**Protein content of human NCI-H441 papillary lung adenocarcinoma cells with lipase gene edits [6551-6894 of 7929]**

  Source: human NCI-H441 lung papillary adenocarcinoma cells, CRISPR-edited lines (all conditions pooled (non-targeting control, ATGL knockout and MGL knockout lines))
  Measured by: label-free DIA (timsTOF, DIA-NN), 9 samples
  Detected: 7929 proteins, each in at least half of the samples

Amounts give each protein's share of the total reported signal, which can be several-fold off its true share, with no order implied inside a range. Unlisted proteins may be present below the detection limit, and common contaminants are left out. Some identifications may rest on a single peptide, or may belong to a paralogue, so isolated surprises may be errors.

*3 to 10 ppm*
  ABCB8, Mitochondrial potassium channel ATP-binding subunit
  ABHD13, Protein ABHD13
  ACAD11, Acyl-CoA dehydrogenase family member 11
  ACTN2, Alpha-actinin-2
  ACTR8, Actin-related protein 8
  ALKBH2, DNA oxidative demethylase ALKBH2
  ALKBH6, Probable RNA/DNA demethylase ALKBH6
  ALPK1, Alpha-protein kinase 1
  ANK2, Ankyrin-2
  ANKIB1, Ankyrin repeat and IBR domain-containing protein 1
  ANKRD49, Ankyrin repeat domain-containing protein 49
  ANKRD54, Ankyrin repeat domain-containing protein 54
  ANXA2R, Annexin-2 receptor
  AP1AR, AP-1 complex-associated regulatory protein
  AP4M1, AP-4 complex subunit mu-1
  ARID5B, AT-rich interactive domain-containing protein 5B
  ARL5B, ADP-ribosylation factor-like protein 5B
  ARNT, Aryl hydrocarbon receptor nuclear translocator
  ASB1, Ankyrin repeat and SOCS box protein 1
  ASPM, Abnormal spindle-like microcephaly-associated protein
  ASTE1, Single-strand DNA endonuclease ASTE1
  ATAT1, Alpha-tubulin N-acetyltransferase 1
  ATE1, Arginyl-tRNA--protein transferase 1
  ATF6, Cyclic AMP-dependent transcription factor ATF-6 alpha
  ATG13, Autophagy-related protein 13
  ATRIP, ATR-interacting protein
  ATRN, Attractin
  ATXN1L, Ataxin-1-like
  B3GALNT1, UDP-GalNAc:beta-1,3-N-acetylgalactosaminyltransferase 1
  B4GALNT3, Beta-1,4-N-acetylgalactosaminyltransferase 3
  B4GALT5, Beta-1,4-galactosyltransferase 5
  BAG1, BAG family molecular chaperone regulator 1
  BCL6, B-cell lymphoma 6 protein
  BRI3, Membrane protein BRI3
  BRMS1, Breast cancer metastasis-suppressor 1
  BRPF1, Peregrin
  BRWD3, Bromodomain and WD repeat-containing protein 3
  BUD23, 18S rRNA (guanine-N(7))-methyltransferase
  C15orf39, Uncharacterized protein C15orf39
  C1orf174, UPF0688 protein C1orf174
  C2orf69, Mitochondrial protein C2orf69
  C3orf33, Protein C3orf33
  C4orf33, UPF0462 protein C4orf33
  CABIN1, Calcineurin-binding protein cabin-1
  CBX2, Chromobox protein homolog 2
  CCDC106, Coiled-coil domain-containing protein 106
  CCDC88C, Protein Daple
  CCSER1, Serine-rich coiled-coil domain-containing protein 1
  CDAN1, Codanin-1
  CDCA2, Cell division cycle-associated protein 2
  CDK13, Cyclin-dependent kinase 13
  CDK17, Cyclin-dependent kinase 17
  CENPK, Centromere protein K
  CEP57, Centrosomal protein of 57 kDa
  CFAP36, Cilia- and flagella-associated protein 36
  CHCHD7, Coiled-coil-helix-coiled-coil-helix domain-containing protein 7
  CISD3, CDGSH iron-sulfur domain-containing protein 3, mitochondrial
  CIZ1, Cip1-interacting zinc finger protein
  CKAP2L, Cytoskeleton-associated protein 2-like
  CPNE8, Copine-8
  CRELD1, Protein disulfide isomerase CRELD1
  CRIPT, Cysteine-rich PDZ-binding protein
  CT83, Kita-kyushu lung cancer antigen 1
  CTC1, CST complex subunit CTC1
  CTDSP1, Carboxy-terminal domain RNA polymerase II polypeptide A small phosphatase 1
  CYLD, Ubiquitin carboxyl-terminal hydrolase CYLD
  DAB2IP, Disabled homolog 2-interacting protein
  DCAF12, DDB1- and CUL4-associated factor 12
  DCAF8, DDB1- and CUL4-associated factor 8
  DCUN1D3, DCN1-like protein 3
  DCUN1D4, DCN1-like protein 4
  DDHD2, Triacylglycerol hydrolase DDHD2
  DDX11L8/DDX12P, Putative ATP-dependent DNA helicase DDX11-like protein 8
  DENND6A, Protein DENND6A
  DIS3L, DIS3-like exonuclease 1
  DMAC1, Distal membrane-arm assembly complex protein 1
  DNAJC6, Auxilin
  DNAL1, Dynein axonemal light chain 1
  DPH5, Diphthine methyl ester synthase
  DPH6, Diphthine--ammonia ligase
  DYNC2LI1, Cytoplasmic dynein 2 light intermediate chain 1
  EFNB1, Ephrin-B1
  ELK3, ETS domain-containing protein Elk-3
  ELP6, Elongator complex protein 6
  EPB41L4B, Band 4.1-like protein 4B
  EPHX3, Epoxide hydrolase 3
  ESS2, Splicing factor ESS-2 homolog
  FAM13A, Protein FAM13A
  FAM199X, Protein FAM199X
  FAM3A, Protein FAM3A
  FAM76A, Protein FAM76A
  FAM86C2P/FAM86B2/FAM86B1/…, Putative protein FAM86C2P
  FARP2, FERM, ARHGEF and pleckstrin domain-containing protein 2
  FBXL15, F-box/LRR-repeat protein 15
  FBXL2, F-box/LRR-repeat protein 2
  FBXO44, F-box only protein 44
  FCHSD2, F-BAR and double SH3 domains protein 2
  FGGY, FGGY carbohydrate kinase domain-containing protein
  FHIT, Bis(5'-adenosyl)-triphosphatase
  FIZ1, Flt3-interacting zinc finger protein 1
  FMN1, Formin-1
  FOSL2, Fos-related antigen 2
  FZD7, Frizzled-7
  GALT, Galactose-1-phosphate uridylyltransferase
  GBP1, Guanylate-binding protein 1
  GDPD3, Lysophospholipase D GDPD3
  GLCE, D-glucuronyl C5-epimerase
  GLMP, Glycosylated lysosomal membrane protein
  GLT8D1, Glycosyltransferase 8 domain-containing protein 1
  GMEB1, Glucocorticoid modulatory element-binding protein 1
  GPX3, Glutathione peroxidase 3
  GRTP1, Growth hormone-regulated TBC protein 1
  GTF2H5, General transcription factor IIH subunit 5
  GTF3C6, General transcription factor 3C polypeptide 6
  H2BK1, Histone H2B type 2-K1
  HAUS3, HAUS augmin-like complex subunit 3
  HECTD4, Probable E3 ubiquitin-protein ligase HECTD4
  HERC1, Probable E3 ubiquitin-protein ligase HERC1
  HES1, Transcription factor HES-1
  HEXIM2, Protein HEXIM2
  HJURP, Holliday junction recognition protein
  ICA1, Islet cell autoantigen 1
  IDO1, Indoleamine 2,3-dioxygenase 1
  IFIH1, Interferon-induced helicase C domain-containing protein 1
  IFT81, Intraflagellar transport protein 81 homolog
  IGSF3, Immunoglobulin superfamily member 3
  INIP, SOSS complex subunit C
  INPP5F, Phosphatidylinositide phosphatase SAC2
  INTS12, Integrator complex subunit 12
  IQCB1, IQ calmodulin-binding motif-containing protein 1
  IQSEC1, IQ motif and SEC7 domain-containing protein 1
  ITFG2, KICSTOR complex protein ITFG2
  JMJD7, Bifunctional peptidase and (3S)-lysyl hydroxylase JMJD7
  KANK1, KN motif and ankyrin repeat domain-containing protein 1
  KAT5, Histone acetyltransferase KAT5
  KCTD18, BTB/POZ domain-containing protein KCTD18
  KDM3A, Lysine-specific demethylase 3A
  KDM6A, Lysine-specific demethylase 6A
  KIF16B, Kinesin-like protein KIF16B
  KIF20B, Kinesin-like protein KIF20B
  KLF10, Krueppel-like factor 10
  KLHDC3, Kelch domain-containing protein 3
  KLHL22, Kelch-like protein 22
  KNL1, Outer kinetochore KNL1 complex subunit KNL1
  KPNA5, Importin subunit alpha-6
  KXD1, KxDL motif-containing protein 1
  LATS1, Serine/threonine-protein kinase LATS1
  LCOR, Ligand-dependent corepressor
  LGR4, Leucine-rich repeat-containing G-protein coupled receptor 4
  LRP1, Prolow-density lipoprotein receptor-related protein 1
  LRR1, Leucine-rich repeat protein 1
  LYSMD1, LysM and putative peptidoglycan-binding domain-containing protein 1
  LZTR1, Leucine-zipper-like transcriptional regulator 1
  LZTS2, Leucine zipper putative tumor suppressor 2
  MAD2L1BP, MAD2L1-binding protein
  MALSU1, Mitochondrial assembly of ribosomal large subunit protein 1
  MAN2A2, Alpha-mannosidase 2x
  MANBAL, Protein MANBAL
  MAP3K1, Mitogen-activated protein kinase kinase kinase 1
  MAP3K21, Mitogen-activated protein kinase kinase kinase 21
  MAP3K9, Mitogen-activated protein kinase kinase kinase 9
  MAP4K3, Mitogen-activated protein kinase kinase kinase kinase 3
  MAPK7, Mitogen-activated protein kinase 7
  MAPKBP1, Mitogen-activated protein kinase-binding protein 1
  MARK3, MAP/microtubule affinity-regulating kinase 3
  MBD4, Methyl-CpG-binding domain protein 4
  MECOM, Histone-lysine N-methyltransferase MECOM
  MED19, Mediator of RNA polymerase II transcription subunit 19
  MED7, Mediator of RNA polymerase II transcription subunit 7
  METAP1D, Methionine aminopeptidase 1D, mitochondrial
  METTL5, rRNA N(6)-adenosine-methyltransferase METTL5
  MGRN1, E3 ubiquitin-protein ligase MGRN1
  MLST8, Target of rapamycin complex subunit LST8
  MLX, Max-like protein X
  MND1, Meiotic nuclear division protein 1 homolog
  MNT, Max-binding protein MNT
  MTHFR, Methylenetetrahydrofolate reductase (NADPH)
  MTIF3, Translation initiation factor IF-3, mitochondrial
  MYH11, Myosin-11
  MYSM1, Deubiquitinase MYSM1
  N4BP2, NEDD4-binding protein 2
  NAA16, N-alpha-acetyltransferase 16, NatA auxiliary subunit
  NAA38, N-alpha-acetyltransferase 38, NatC auxiliary subunit
  NCOA7, Nuclear receptor coactivator 7
  NDUFAF6, NADH dehydrogenase (ubiquinone) complex I, assembly factor 6
  NFIA, Nuclear factor 1 A-type
  NFYA, Nuclear transcription factor Y subunit alpha
  NGRN, Neugrin
  NOMO2, BOS complex subunit NOMO2
  NRBP2, Nuclear receptor-binding protein 2
  NTNG1, Netrin-G1
  OASL, 2'-5'-oligoadenylate synthase-like protein
  PACC1, Proton-activated chloride channel
  PDE4D, 3',5'-cyclic-AMP phosphodiesterase 4D
  PERP, p53 apoptosis effector related to PMP-22
  PEX26, Peroxisome assembly protein 26
  PHF2, Lysine-specific demethylase PHF2
  PHF20L1, PHD finger protein 20-like protein 1
  PHLDB2, Pleckstrin homology-like domain family B member 2
  PHLPP1, PH domain leucine-rich repeat-containing protein phosphatase 1
  PIAS1, E3 SUMO-protein ligase PIAS1
  PIAS3, E3 SUMO-protein ligase PIAS3
  PIBF1, Progesterone-induced-blocking factor 1
  PIGQ, Phosphatidylinositol N-acetylglucosaminyltransferase subunit Q
  PIGX, GPI alpha-1,4-mannosyltransferase I, stabilizing subunit
  PITPNM3, Membrane-associated phosphatidylinositol transfer protein 3
  PKD2, Polycystin-2
  PKNOX1, Homeobox protein PKNOX1
  PLA2G12A, Group XIIA secretory phospholipase A2
  PLAAT3, Phospholipase A and acyltransferase 3
  PLEKHA1, Pleckstrin homology domain-containing family A member 1
  PLEKHM1, Pleckstrin homology domain-containing family M member 1
  PLXND1, Plexin-D1
  PMS1, PMS1 protein homolog 1
  PNPLA8, Calcium-independent phospholipase A2-gamma
  POGK, Pogo transposable element with KRAB domain
  POLE2, DNA polymerase epsilon subunit 2
  POLH, DNA polymerase eta
  POT1, Protection of telomeres protein 1
  PPP1R11, E3 ubiquitin-protein ligase PPP1R11
  PPP1R35, Protein phosphatase 1 regulatory subunit 35
  PPP3R1, Calcineurin subunit B type 1
  PPT2, Lysosomal thioesterase PPT2
  PRKAB2, 5'-AMP-activated protein kinase subunit beta-2
  PRMT2, Protein arginine N-methyltransferase 2
  PROSER1, Proline and serine-rich protein 1
  PROSER3, Proline and serine-rich protein 3
  PRPF40B, Pre-mRNA-processing factor 40 homolog B
  RAB24, Ras-related protein Rab-24
  RAB28, Ras-related protein Rab-28
  RAB31, Ras-related protein Rab-31
  RAB5IF, GEL complex subunit OPTI
  RAB8B, Ras-related protein Rab-8B
  RAD51AP1, RAD51-associated protein 1
  RAD54L2, Helicase ARIP4
  RAPGEF6, Rap guanine nucleotide exchange factor 6
  RASSF7, Ras association domain-containing protein 7
  RAVER2, Ribonucleoprotein PTB-binding 2
  RBL2, Retinoblastoma-like protein 2
  RFX3, Transcription factor RFX3
  RFX5, DNA-binding protein RFX5
  RIOK2, Serine/threonine-protein kinase RIO2
  RLIM, E3 ubiquitin-protein ligase RLIM
  RNASEL, 2-5A-dependent ribonuclease
  RNF13, E3 ubiquitin-protein ligase RNF13
  RNF166, E3 ubiquitin-protein ligase RNF166
  ROGDI, Protein rogdi homolog
  RPAP2, Putative RNA polymerase II subunit B1 CTD phosphatase RPAP2
  RPS6KA6, Ribosomal protein S6 kinase alpha-6
  RPS6KC1, Ribosomal protein S6 kinase delta-1
  RRN3, RNA polymerase I-specific transcription initiation factor RRN3
  RSPRY1, RING finger and SPRY domain-containing protein 1
  RTN2, Reticulon-2
  RYBP, RING1 and YY1-binding protein
  S100A3, Protein S100-A3
  S1PR2, Sphingosine 1-phosphate receptor 2
  SAMD12, Sterile alpha motif domain-containing protein 12
  SAMD4B, Protein Smaug homolog 2
  SAPCD2, Suppressor APC domain-containing protein 2
  SARAF, Store-operated calcium entry-associated regulatory factor
  SBF2, Myotubularin-related protein 13
  SCIN, Scinderin
  SDCCAG8, Serologically defined colon cancer antigen 8
  SENP5, Sentrin-specific protease 5
  SERPINI1, Neuroserpin
  SETD2, Histone-lysine N-methyltransferase SETD2
  SETMAR, Histone-lysine N-methyltransferase SETMAR
  SGMS2, Phosphatidylcholine:ceramide cholinephosphotransferase 2
  SHPRH, E3 ubiquitin-protein ligase SHPRH
  SIKE1, Suppressor of IKBKE 1
  SIRT6, NAD-dependent protein deacylase sirtuin-6
  SKAP2, Src kinase-associated phosphoprotein 2
  SLC25A16, Solute carrier family 25 member 16
  SLC25A21, Mitochondrial 2-oxodicarboxylate carrier
  SLC25A25, Mitochondrial adenyl nucleotide antiporter SLC25A25
  SLC25A44, Solute carrier family 25 member 44
  SLC35C2, Solute carrier family 35 member C2
  SLC46A1, Proton-coupled folate transporter
  SLC5A6, Sodium-dependent multivitamin transporter
  SLC9A7, Sodium/hydrogen exchanger 7
  SLFN13, Schlafen family member 13
  SMG6, Telomerase-binding protein EST1A
  SMIM1, Small integral membrane protein 1
  SNX13, Sorting nexin-13
  SNX16, Sorting nexin-16
  SNX25, Sorting nexin-25
  SPG11, Spatacsin
  SQLE, Squalene monooxygenase
  SS18L2, SS18-like protein 2
  SSH2, Protein phosphatase Slingshot homolog 2
  ST6GALNAC1, Alpha-N-acetylgalactosaminide alpha-2,6-sialyltransferase 1
  STK11IP, Serine/threonine-protein kinase 11-interacting protein
  SZT2, KICSTOR complex protein SZT2
  TAX1BP1, Tax1-binding protein 1
  TBPL1, TATA box-binding protein-like 1
  TCEAL8, Transcription elongation factor A protein-like 8
  TCF12, Transcription factor 12
  TCP11L2, T-complex protein 11-like protein 2
  TDRD7, Tudor domain-containing protein 7
  TEC, Tyrosine-protein kinase Tec
  TENT2, Poly(A) RNA polymerase GLD2
  TGFB1, Transforming growth factor beta-1 proprotein
  TIMM17B, Mitochondrial import inner membrane translocase subunit Tim17-B
  TLL2, Tolloid-like protein 2
  TMCC1, Transmembrane and coiled-coil domains protein 1
  TMCO3, Transmembrane and coiled-coil domain-containing protein 3
  TMEM129, E3 ubiquitin-protein ligase TM129
  TMEM135, Transmembrane protein 135
  TMEM222, Transmembrane protein 222
  TMT1A, Thiol S-methyltransferase TMT1A
  TRAPPC2/TRAPPC2B, Trafficking protein particle complex subunit 2
  TREM1, Triggering receptor expressed on myeloid cells 1
  TRPS1, Zinc finger transcription factor Trps1
  TSC22D3, TSC22 domain family protein 3
  TTPAL, Alpha-tocopherol transfer protein-like
  TUBB1, Tubulin beta-1 chain
  TUBE1, Tubulin epsilon chain
  TXNDC11, Thioredoxin domain-containing protein 11
  UBA7, Ubiquitin-like modifier-activating enzyme 7
  UBE2B, Ubiquitin-conjugating enzyme E2 B
  UBE2F, NEDD8-conjugating enzyme UBE2F
  UPK3BL1/UPK3BL2, Uroplakin-3b-like protein 1
  UQCC3, Ubiquinol-cytochrome-c reductase complex assembly factor 3
  USP1, Ubiquitin carboxyl-terminal hydrolase 1
  USP33, Ubiquitin carboxyl-terminal hydrolase 33
  VEZF1, Vascular endothelial zinc finger 1
  VPS13B, Intermembrane lipid transfer protein VPS13B
  VPS41, Vacuolar protein sorting-associated protein 41 homolog
  VPS54, Vacuolar protein sorting-associated protein 54
  WDR41, WD repeat-containing protein 41
  WWC1, Protein KIBRA
  XDH, Xanthine dehydrogenase/oxidase
  XPR1, Solute carrier family 53 member 1
  YBEY, Endoribonuclease YbeY
  YIF1B, Protein YIF1B
  YJU2B, Probable splicing factor YJU2B
  ZFAND2B, AN1-type zinc finger protein 2B
  ZFAND3, AN1-type zinc finger protein 3
  ZFP36, mRNA decay activator protein ZFP36
  ZNF22, Zinc finger protein 22
  ZNF414, Zinc finger protein 414
  ZNF511, Zinc finger protein 511
  ZNF525, Zinc finger protein 525
  ZNF664, Zinc finger protein 664